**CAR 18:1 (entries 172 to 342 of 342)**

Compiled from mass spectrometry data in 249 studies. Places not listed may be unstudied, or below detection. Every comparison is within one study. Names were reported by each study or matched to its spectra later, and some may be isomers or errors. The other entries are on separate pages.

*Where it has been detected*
• basal ganglia (Mus musculus)	1 study
• red blood cells (Mus musculus)	1 study
• duodenum (Mus musculus)	1 study
• cecum (Mus musculus with Escherichia coli)	1 study
• cecum (Mus musculus)	1 study
• retina (Mus musculus)	1 study
• intestinal epithelial cells (Mus musculus)	1 study
• spleen B cells (Mus musculus)	1 study
• lung airways (Mus musculus)	1 study
• blood CD8+ T cells (Mus musculus)	1 study
• spleen and lymph node CD8+ T cells (Mus musculus)	1 study
• cecal contents (Mus musculus with Eggerthella lenta)	1 study
• large intestine contents (Mus musculus)	1 study
• large intestine contents (Mus musculus with Eggerthella lenta)	1 study
• small intestine contents (Mus musculus with Eggerthella lenta)	1 study
• blood serum (Mus musculus with Toxoplasma gondii)	1 study
• peripheral blood mononuclear cells (Mus musculus)	1 study
• spleen macrophages (Mus musculus)	1 study
• liver macrophages (Mus musculus)	1 study
• cultured kidney cells (Mus musculus)	1 study
• colon contents (Mus musculus)	1 study
• lung (Mus musculus with Mycobacterium tuberculosis)	1 study
• adipose tissue (Mus musculus)	1 study
• colon mucosa (Mus musculus)	1 study
• CAR-T cells (Mus musculus)	1 study
• inguinal adipose tissue (Mus musculus)	1 study
• perigonadal adipose tissue (Mus musculus)	1 study
• stomach contents (Mus musculus)	1 study
• proximal small intestine contents (Mus musculus)	1 study
• mid small intestine contents (Mus musculus)	1 study
• distal small intestine contents (Mus musculus)	1 study
• bone marrow myeloid cells (Mus musculus)	1 study
• heart ventricle (Mus musculus)	1 study
• feces (Mus musculus with Limosilactobacillus reuteri)	1 study
• spleen (Mus musculus)	1 study
• liver tumor (Mus musculus)	1 study
• bronchoalveolar lavage fluid (Mus musculus)	1 study
• articular chondrocytes (Mus musculus)	1 study
• extensor digitorum longus muscle (Mus musculus)	1 study
• MPNST cell lines (Mus musculus)	1 study
• gastrocnemius muscle (Mus musculus)	1 study
• portal vein plasma (Mus musculus)	1 study
• small cell lung cancer cells (Mus musculus)	1 study
• cerebrum (Mus musculus)	1 study
• blood serum (Oncorhynchus mykiss)	1 study
• infected red blood cells (Plasmodium falciparum with Homo sapiens)	1 study
• intestine (Rattus norvegicus)	1 study
• cortex (Rattus norvegicus)	1 study
• hypothalamus (Rattus norvegicus)	1 study
• gastrocnemius muscle (Rattus norvegicus)	1 study
• skeletal muscle (vastus lateralis) (Rattus norvegicus)	1 study
• heart (Rattus norvegicus)	1 study
• kidney (Rattus norvegicus)	1 study
• adrenal gland (Rattus norvegicus)	1 study
• colon (Rattus norvegicus)	1 study
• spleen (Rattus norvegicus)	1 study
• ovary (Rattus norvegicus)	1 study
• lung (Rattus norvegicus)	1 study
• small intestine (Rattus norvegicus)	1 study
• brown adipose tissue (Rattus norvegicus)	1 study
• white adipose tissue (Rattus norvegicus)	1 study
• vena cava (Rattus norvegicus)	1 study
• small intestine lumen (microbial community with Homo sapiens)	1 study
• stool (microbial community with Homo sapiens)	1 study

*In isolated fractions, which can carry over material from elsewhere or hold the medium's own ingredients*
• endometrial mesenchymal stem cells, culture medium (Homo sapiens)	1 study
• HT-29 cells, culture medium (Homo sapiens)	1 study
• Caco-2 cells, culture medium (Homo sapiens)	1 study
• skeletal muscle, mitochondria (Homo sapiens)	1 study
• BT-474 cells, culture medium (Homo sapiens)	1 study
• culture medium (Homo sapiens)	1 study
• frontal cortex, extracellular vesicles (Homo sapiens)	1 study
• heart interstitial fluid, interstitial fluid (Mus musculus)	1 study
• kidney interstitial fluid, interstitial fluid (Mus musculus)	1 study
• liver interstitial fluid, interstitial fluid (Mus musculus)	1 study
• lung interstitial fluid, interstitial fluid (Mus musculus)	1 study
• heart, mitochondria (Mus musculus)	1 study
• skeletal muscle, mitochondria (Mus musculus)	1 study
• kidney cortex, mitochondria (Rattus norvegicus)	1 study

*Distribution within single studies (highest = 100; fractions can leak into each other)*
• Mus musculus: thalamus 100, medulla 99, basal ganglia 96, pons 83, down to olfactory bulb 42
• Mus musculus: heart 100, kidney 13, liver 9, lung 9
• Mus musculus: heart interstitial fluid interstitial fluid 100, kidney interstitial fluid interstitial fluid 17, lung interstitial fluid interstitial fluid 11, liver interstitial fluid interstitial fluid 6

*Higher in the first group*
• pansteatitis vs healthy, in males — adipose tissue of wild-caught male Mozambique tilapia from Loskop Dam — 100x (n=9)
• stage 4 breast cancer vs healthy controls — blood plasma of women with breast cancer vs blood plasma of women — 1.6x (n=23)
• db/db diabetic vs db/m control, both at daytime (ZT5) — EDTA blood plasma of 10-month-old male db/db mice vs EDTA blood plasma of 10-month-old male db/m mice — 2.2x (n=4)
• vegan diet vs omnivore diet, day 5 — blood plasma of healthy adult volunteers — 1.5x (n=9)
• immediately after 90-minute run vs before run — plasma of young adult volunteers — 1.6x (n=19)
• 60 min after 90-minute run vs before run — plasma of young adult volunteers — 1.6x (n=19)
• long-chain triglyceride ketogenic diet vs control diet — plasma of mice bearing WM3311 human melanoma xenografts — 1.9x (n=10)
• high-fat diet vs low-fat control diet, after meal — blood plasma of rats fed a high-fat diet vs blood plasma of rats fed a low-fat control diet — 2.6x (n=10)
• streptozotocin-induced diabetes (16 weeks) vs non-diabetic vehicle — blood plasma of adult male FVB/NJ mice — 1.7x (n=6)
• cirrhosis from non-PSC liver disease vs healthy normal donors — peripheral blood serum of adult humans — 2.1x (n=9)
• ozone vs air exposure, both on normal drinking water — serum of adult male C57BL/6J mice — 2.8x (n=8)
• antibiotic cocktail vs normal drinking water, both exposed to air — serum of adult male C57BL/6J mice — 1.8x (n=7)
• immediately after race walking vs before exercise — serum of male student race walkers — 1.6x (n=19)
• immediately after race walk vs before race walk — serum of male student race-walking athletes — 1.9x (n=19)
• low-fiber purified diet vs chow, both with anti-PD-1 — serum of female C57BL/6J mice bearing subcutaneous tumors — 2x (n=8)
• STZ plus high-fat diet (STAM) vs control at 7 weeks of age — serum of male C57BL/6 STAM-model mice at 7 weeks of age — 2.3x (n=5)
• STZ plus high-fat diet (STAM) vs control at 10 weeks of age — serum of male C57BL/6 STAM-model mice at 10 weeks of age — 1.9x (n=5)
• gallstone disease with Liver-Gallbladder Damp-Heat syndrome vs healthy — serum of adult humans with gallstone disease vs serum of adult humans — 1.6x (n=28)
• JX06 vs no JX06, both LPS-primed and ATP-stimulated — bone marrow-derived macrophages from mice, cultured with L929-conditioned medium — 1.7x (n=4)
• LPS plus IFNγ vs untreated — bone marrow-derived macrophages from mice — 3.7x (n=4)
• bleomycin (1 week) vs saline — bronchoalveolar lavage fluid of adult male C57BL/6 mice — 3.9x (n=6)
• 40 uM Fasnall vs untreated — human BT-474 breast cancer cells (intracellular metabolites) — 2.8x (n=3)
• G6pd knockout vs G6pd control — activated splenic naive CD8+ T cells from male C57BL/6J mice, cultured with anti-CD3, anti-CD28 and IL-2 for 24 h — 3.3x (n=3)
• Pgd knockout vs Pgd flox/flox control — activated splenic CD8+ T cells from mice, cultured 24 h with anti-CD3, anti-CD28 and IL-2 — 2.1x (n=3)
• high-fat diet (placebo water) vs chow diet — cecal contents of C57BL/6J mice — 7x (n=3)
• 30 h after C. difficile challenge vs before challenge — cecal content of cefoperazone-treated adult C57BL/6 mice — 3.3x (n=7)
• restraint stress (collected 45 min later) vs naive — caecal contents of adult male conventional C57BL/6J mice — 1.8x (n=7)
• Spade vs wild type at 10 weeks — ear skin of mice at 10 weeks of age — 2.8x (n=3)
• parental P. vranovensis exposure vs parental E. coli HB101 — embryos of Caenorhabditis elegans — 6.7x (n=2)
• Crohn's disease vs non-IBD controls — human stool samples — 3.5x (n=56)
• age 2 months vs birth — feces of infants and young children — 23x (n=40)
• age 6 months vs birth — feces of infants and young children — 18x (n=40)
• outer layer of 3D spheroid vs 2D monolayer — human HCT 116 colon carcinoma cells — 3.5x (n=4)
• oleic acid (24 h) vs basal medium, in wild-type PNPLA3 cells — human Hep3B cells expressing wild-type PNPLA3 — 2.1x (n=12)
• oleic acid (24 h) vs basal medium, in PNPLA3(I148M) cells — human Hep3B cells expressing PNPLA3(I148M) — 2x (n=12)
• IDH1 R132H vs empty vector, both with DMSO — human HOG oligodendroglioma cells expressing IDH1 R132H vs human HOG oligodendroglioma cells expressing empty vector — 1.6x (n=8)
• Dars2 knockout vs control, both Dars2 fl/fl mice given tamoxifen — intestinal epithelial cells from the proximal small intestine of adult Dars2 fl/fl mice — 2.1x (n=8)
• ndufs2-/- vs wild type — whole 7-day-old zebrafish larvae — 1.7x (n=3)
• Fads2 knockout vs wild type — liver of 8-10 week old male C57BL/6J mice — 5.2x (n=3)
• aged (112 weeks) vs young (8 weeks) — liver of male C57BL/6J mice — 1.5x (n=5)
• Cox10 knockout vs Cox10 floxed control — liver of adult mice with AAV-mediated hepatocyte Cox10 deletion or floxed controls — 16x (n=5)
• LPS (5 h) vs vehicle — liver of pregnant mice at gestational day 17 — 2.2x (n=7)
• Fasnall (1 h) vs control — liver of adult female NSG mice — 2x (n=3)
• Fasnall (6 h) vs control — liver of adult female NSG mice — 2.2x (n=3)
• beta-thalassemia model vs wild type — liver of aged mice vs liver of aged C57BL/6 mice — 1.9x (n=9)
• GalNAc-siChREBP vs GalNAc-siCtrl — liver of male obese-prone CD Sprague Dawley rats fed a high-fat/high-sucrose diet — 3.2x (n=4)
• ozone vs air, both on control water — lung tissue of adult male C57BL/6J mice — 1.8x (n=8)
• 4 weeks after Mycobacterium tuberculosis infection vs uninfected — lung of adult female BALB/c mice — 1.6x (n=6)
• house dust mite sensitization vs saline, filtered air — microdissected lung airways of adult male BALB/c mice — 1.8x (n=8)
• mFOLFIRINOX for 24 h vs vehicle — human MiaPaCa-2 pancreatic cancer cells — 1.8x (n=3)
• SC144 vs vehicle, both in monocrotaline rats — right ventricular free wall of adult male rats — 1.9x (n=10)
• treated diabetic vs untreated diabetic — soleus muscle of mice — 3.8x (n=5)
• FTD with GRN mutation vs controls — postmortem superior frontal grey matter of human brain — 2.9x (n=6)
• minimal change disease vs healthy — human urine — 2.9x (n=10)
• dnPI3K transgene (homozygous) vs non-transgenic, females — ventricles of approximately 20-week-old female FVB/N mice — 2.3x (n=11)
• dnPI3K transgene (heterozygous) vs non-transgenic, females — ventricles of approximately 20-week-old female FVB/N mice — 1.9x (n=10)

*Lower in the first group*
• convalescent COVID-19 with rapidly faded antibodies vs healthy — blood plasma of adult humans — 2.2x (n=30)
• low vs high oleic acid diet, both with vehicle — blood plasma of B16F10 melanoma-bearing C57BL/6 mice — 4.4x (n=6)
• after meal vs before meal, control low-fat diet — blood plasma of rats fed a low-fat control diet — 3.2x (n=10)
• after meal vs before meal, high-fat diet — blood plasma of rats fed a high-fat diet — 1.6x (n=10)
• Crohn disease vs non-IBD controls — serum of adult people — 1.8x (n=20)
• Plasmodium falciparum malaria vs before infection — serum of children — 1.8x (n=99)
• killed Citrobacter rodentium (4 h) vs untreated — bone marrow-derived macrophages from mice — 1.9x (n=4)
• killed Pseudomonas aeruginosa (4 h) vs untreated — bone marrow-derived macrophages from mice — 1.8x (n=4)
• 5 uM TVB-2640 (24 h) vs DMSO control — human BT-474 breast cancer cells — 6.9x (n=3)
• 5 uM TVB-3166 (24 h) vs DMSO control — human BT-474 breast cancer cells — 4.8x (n=3)
• phosphoethanolamine (1 day) vs control medium — activated OT-I CD8+ T cells from mice expanded in culture — 1.7x (n=5)
• phosphoethanolamine (5 days) vs control medium — activated OT-I CD8+ T cells from mice expanded in culture — 1.7x (n=5)
• 129S6 vs C57BL/6J — cecal contents of male 129S6 mice fed a high-fat diet vs cecal contents of male C57BL/6J mice fed a high-fat diet — 2.9x (n=6)
• sulfatide deficiency vs control — cerebrum of adult CST fl/fl mice — 2x (n=6)
• medium conditioned 24 h by pulmonary artery smooth muscle cells vs fresh growth medium — complete vascular smooth muscle cell growth medium vs complete vascular smooth muscle cell growth medium, not exposed to cells — 2.4x (n=3)
• 5 nM rotenone vs vehicle (DMSO) — whole zebrafish embryos at 48 h post-fertilization — 1.5x (n=3)
• high-cellulose purified diet with 1.9% inulin vs low-fiber purified diet, both with anti-PD-1 — feces of female C57BL/6J mice bearing subcutaneous tumors — 1.6x (n=6)
• high-cellulose purified diet with 8% inulin vs low-fiber purified diet, both with anti-PD-1 — feces of female C57BL/6J mice bearing subcutaneous tumors — 2.3x (n=6)
• grain-based chow vs low-fiber purified diet, both with anti-PD-1 — feces of female C57BL/6J mice bearing subcutaneous tumors — 8.2x (n=6)
• high-cellulose purified diet vs low-fiber purified diet, both with anti-PD-1 — feces of female C57BL/6J mice bearing subcutaneous tumors — 3.3x (n=6)
• specific pathogen free microbiota vs germ-free — feces of adult male C57BL/6 mice — 2.3x (n=6)
• ACADM knockdown (shACADM4) vs scrambled shRNA — human GSC 8-11 glioblastoma stem-like cells — 2.4x (n=4, technical repeats)
• long-chain triglyceride ketogenic diet vs control diet — WM3000 human melanoma xenograft tumors in mice — 1.6x (n=12)
• LCT-MCT ketogenic diet vs control diet — WM3000 human melanoma xenograft tumors in mice — 1.5x (n=12)
• 10 Gy irradiation vs not irradiated, after saline infusion — red blood cells of mice — 1.6x (n=4)
• monocrotaline with vehicle vs control — right ventricular free wall of adult male rats — 1.9x (n=10)
• high vs low adipose fatty acid release rate — skeletal muscle biopsies from obese adults — 2.1x (n=8)

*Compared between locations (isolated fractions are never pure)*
• kidney vs heart — Mus musculus — 11x lower (n=8)
• kidney vs heart interstitial fluid — Mus musculus interstitial fluid — 7.1x lower (n=8)
• liver vs heart — Mus musculus — 13x lower (n=8)
• liver vs pancreas cancer cell lines — Homo sapiens — 2.5x higher (n=25)
• liver vs heart interstitial fluid — Mus musculus interstitial fluid — 21x lower (n=8)
• lung vs heart — Mus musculus — 11x lower (n=7)
• lung vs heart interstitial fluid — Mus musculus interstitial fluid — 5.3x lower (n=8)